== Phospholipids and acylcarnitines in human pluripotent stem cell-derived anterior foregut endoderm ==

Anterior foregut endoderm is the intermediate stage between definitive endoderm and lung progenitors. Here it was generated in vitro from wild-type pluripotent stem cell lines and from lines lacking surfactant protein B (SFTPB). The cells were identified by flow cytometry for CD56 and CD271. A commercial targeted kit quantified a fixed panel of phosphatidylcholines, lysophosphatidylcholines, sphingomyelins, carnitine and acylcarnitines by flow-injection tandem mass spectrometry.

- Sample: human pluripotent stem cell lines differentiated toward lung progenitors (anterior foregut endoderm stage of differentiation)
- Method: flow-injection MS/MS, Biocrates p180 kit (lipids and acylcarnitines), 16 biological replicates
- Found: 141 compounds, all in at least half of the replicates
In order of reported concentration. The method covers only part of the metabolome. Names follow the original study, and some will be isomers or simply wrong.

rank	name	seen_in
1	PC 34:1	16/16
2	PC 36:2	16/16
3	PC 32:1	16/16
4	PC 32:0	16/16
5	SM 34:0;O2	16/16
6	PC 34:2	16/16
7	PC 30:0	16/16
8	PC 36:3	16/16
9	PC 36:1	16/16
10	PC 38:4	16/16
11	SM 42:1;O2	16/16
12	PC 38:3	16/16
13	PC 36:4	16/16
14	SM 36:0;O2	16/16
15	PC 38:5	16/16
16	PC O-34:1	16/16
17	PC 32:2	16/16
18	PC 34:3	16/16
19	PC O-34:2	16/16
20	PC O-32:1	16/16
21	SM 42:0;O2	16/16
22	LPC 14:0	16/16
23	PC O-38:5	16/16
24	PC O-36:2	16/16
25	PC O-36:5	16/16
26	PC O-32:2	16/16
27	PC O-36:3	16/16
28	PC 38:6	16/16
29	PC 40:5	16/16
30	PC O-38:4	16/16
31	PC 40:4	16/16
32	PC 40:6	16/16
33	PC O-38:6	16/16
34	PC 36:5	16/16
35	PC O-36:4	16/16
36	PC O-36:1	16/16
37	Carnitine	16/16
38	PC O-34:3	16/16
39	PC O-34:0	16/16
40	PC O-42:0	16/16
41	SM 34:1;O2	16/16
42	SM 36:1;O2	16/16
43	PC 26:0	16/16
44	PC 32:3	16/16
45	PC O-40:5	16/16
46	PC O-36:0	16/16
47	PC 40:3	16/16
48	PC 34:4	16/16
49	PC 36:0	16/16
50	PC O-40:4	16/16
51	PC O-40:6	16/16
52	LPC 16:0	16/16
53	PC O-30:0	16/16
54	CAR 5:0;OH or CAR 4:0;DC;Me	16/16
55	PC 28:1	16/16
56	CAR 16:0;OH	16/16
57	PC O-38:2	16/16
58	LPC 18:1	16/16
59	PC 38:0	16/16
60	PC O-30:1	16/16
61	PC O-38:0	16/16
62	LPC 18:0	16/16
63	PC O-42:5	16/16
64	PC 42:6	16/16
65	PC O-38:1	16/16
66	PC 40:1	16/16
67	SM 34:1;O3	15/16
68	LPC 28:0	16/16
69	PC O-42:1	16/16
70	CAR 5:0	16/16
71	CAR 8:0	16/16
72	PC 40:2	16/16
73	LPC 20:3	16/16
74	SM 40:2;O3	16/16
75	PC 42:5	16/16
76	LPC 26:0	16/16
77	CAR 5:1	16/16
78	PC 30:2	16/16
79	CAR 12:0	16/16
80	PC 36:6	16/16
81	LPC 28:1	16/16
82	PC 38:1	14/16
83	LPC 20:4	16/16
84	CAR 12:0;DC	16/16
85	CAR 5:0;DC;Me	16/16
86	SM 32:1;O3	16/16
87	PC O-40:1	16/16
88	CAR 10:2	16/16
89	PC O-40:2	16/16
90	CAR 16:1	16/16
91	PC 42:4	16/16
92	LPC 24:0	16/16
93	LPC 16:1	16/16
94	SM 44:1;O2	14/16
95	CAR 7:0;DC	16/16
96	CAR 16:1;OH	16/16
97	CAR 14:0	16/16
98	CAR 10:0	16/16
99	CAR 18:1	16/16
100	LPC 18:2	16/16
101	CAR 16:0	16/16
102	PC O-42:2	16/16
103	LPC 26:1	16/16
104	PC O-44:5	16/16
105	SM 38:2;O2	15/16
106	CAR 16:2	16/16
107	CAR 2:0	16/16
108	CAR 16:2;OH	16/16
109	CAR 5:0;DC or CAR 6:0;OH	16/16
110	CAR 12:1	16/16
111	CAR 14:1;OH	16/16
112	CAR 18:0	16/16
113	CAR 18:1;OH	16/16
114	SM 40:1;O3	15/16
115	PC 42:2	16/16
116	SM 42:1;O3	16/16
117	CAR 10:1	16/16
118	PC O-44:6	16/16
119	CAR 18:2	16/16
120	CAR 6:1	16/16
121	CAR 5:1;DC	16/16
122	CAR 9:0	16/16
123	PC 42:0	16/16
124	PC 24:0	16/16
125	PC O-44:4	16/16
126	PC O-42:3	16/16
127	CAR 6:0 or CAR 4:1;DC	16/16
128	CAR 3:0	16/16
129	CAR 14:2;OH	16/16
130	CAR 14:2	16/16
131	PC O-44:3	16/16
132	CAR 14:1	16/16
133	CAR 4:0	16/16
134	PC O-30:2	16/16
135	LPC 17:0	16/16
136	CAR 3:0;O2 or CAR 4:0;O	16/16
137	PC 42:1	16/16
138	CAR 3:0;OH	16/16
139	SM 44:0;O2	15/16
140	CAR 4:1	16/16
141	CAR 3:1	16/16

PC 34:1 is by far the leading species, followed by PC 36:2, PC 32:1 and PC 32:0. Short- and medium-chain acylcarnitines are at the low end. The replicates are repeated differentiations from a small number of cell lines rather than independent individuals. Cells were handled in buffer containing fetal bovine serum during staining, so minor serum lipid carry-over cannot be excluded.